## Caenorhabditis elegans Apple domain-containing protein (CELE_F56D3.1) [Q20877]

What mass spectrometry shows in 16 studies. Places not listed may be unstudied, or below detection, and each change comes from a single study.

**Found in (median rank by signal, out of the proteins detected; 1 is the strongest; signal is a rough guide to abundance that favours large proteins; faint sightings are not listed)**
  whole body  #1400 of 5100 (4 studies, 730 to 2500)
  L4 larva  #840 of 1700 (1 study)
  whole animal  #1600 of 5000 (3 studies, 1200 to 2000)
  young adult  #1900 of 5200 (2 studies, 1400 to 2400)
  whole organism  #1900 of 4800 (4 studies, 910 to 2600)
  adult worm  #1400 of 2100 (1 study)
  larva  #2000 of 3300 (1 study)

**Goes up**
  L3 larvae (exiting dauer) vs dauer larvae [whole daf-2(e1370) mutant Caenorhabditis elegans larvae]: quantified only in L3 larva (n=3)
  200 µg/mL silica nanoparticles vs water mock control [whole 4-day-old adult Caenorhabditis elegans EG1285 unc-47p::GFP GABAergic reporter worms]: 1.7x (n=6)

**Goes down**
  adult day 10 vs adult day 1 [single whole adult Caenorhabditis elegans worms]: quantified only in Day 1 (n=10)
  day 15 vs day 1 of adulthood, wild type [whole adult C. elegans worms]: 2.2x (n=4)
  adult day 12 vs adult day 2, both control RNAi [whole adult Caenorhabditis elegans worms fed E. coli HT115]: 3.3x (n=5)